# Zea mays Aldolase1 (ZEAMMB73_Zm00001d042453)

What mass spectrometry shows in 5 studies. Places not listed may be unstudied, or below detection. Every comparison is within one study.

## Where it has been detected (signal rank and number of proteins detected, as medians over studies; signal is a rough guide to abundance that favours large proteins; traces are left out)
* root  #68 of 3700 (2 studies, 12 to 120)
* callus  #100 of 1400 (1 study)
* embryo  #180 of 1700 (1 study)
* leaf  #390 of 1700 (1 study)
* root (Zea mays with Herbaspirillum seropedicae)  #320 of 1000 (1 study)

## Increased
* callus induced from immature embryo (one month) vs immature embryo [callus induced in culture from immature zygotic embryos of maize Tuxpeño VS-535 vs immature zygotic embryos of maize Tuxpeño VS-535]: 1.7-fold (n=3)
* callus induced from mature embryo (one month) vs mature embryo [callus induced in culture from mature zygotic embryos of maize Tuxpeño VS-535 vs mature zygotic embryos of maize Tuxpeño VS-535]: 2.6-fold (n=3)